PHYH (Phytanoyl-CoA dioxygenase, peroxisomal), Bos taurus [O18778]

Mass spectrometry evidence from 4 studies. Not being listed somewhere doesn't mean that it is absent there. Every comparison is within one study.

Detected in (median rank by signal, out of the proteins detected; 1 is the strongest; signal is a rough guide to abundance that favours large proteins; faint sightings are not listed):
- kidney; rank 760 of 5200 (1 study)
- submandibular gland; rank 1900 of 3100 (1 study)
- arcuate nucleus; rank 2600 of 4300 (1 study)
- myoblasts; rank 3000 of 4800 (1 study)

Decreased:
- primary bovine myoblast lines derived from skeletal muscle and expanded in culture; conventional differentiation medium vs undifferentiated myoblasts in myoblast medium: 1.5× (n=2)